# DBP10 ATP-dependent RNA helicase DBP10 in Candida albicans [Q5ANB2]

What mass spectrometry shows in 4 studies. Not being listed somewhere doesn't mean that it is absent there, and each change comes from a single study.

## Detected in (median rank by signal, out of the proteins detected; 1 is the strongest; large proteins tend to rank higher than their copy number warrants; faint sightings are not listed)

- cultured cells; #1200 of 3600 (3 studies, 1100 to 1600)
- bone marrow-derived macrophages (Mus musculus with Candida albicans); #5200 of 9300 (1 study)

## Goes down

- Candida albicans SC5314 cells; Lee medium vs YNB minimal medium: 3.5× (n=4)